## Multifunctional fusion protein (murE) in Bordetella pertussis

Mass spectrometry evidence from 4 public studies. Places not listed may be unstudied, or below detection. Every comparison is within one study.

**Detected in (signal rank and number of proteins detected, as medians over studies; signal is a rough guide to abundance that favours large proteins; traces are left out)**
- cultured cells; no. 320 of 1500 (4 studies, 210 to 440)

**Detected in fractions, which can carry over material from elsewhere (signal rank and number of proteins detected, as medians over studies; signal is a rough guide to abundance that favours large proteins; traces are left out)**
- cultured cells, culture medium; no. 180 of 710 (1 study)

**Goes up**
- Bordetella pertussis Tohama I cultured in Steiner-Scholte medium; hfq deletion vs wild type, both in iron-replete medium: 1.5× (n=4)
- Bordetella pertussis Tohama I cultured in Steiner-Scholte medium; hfq deletion vs wild type, both in iron-depleted medium: 2.1× (n=4)
- Bordetella pertussis Tohama I cultured in Steiner-Scholte medium; iron-depleted vs iron-replete medium, hfq mutant: 1.5× (n=4)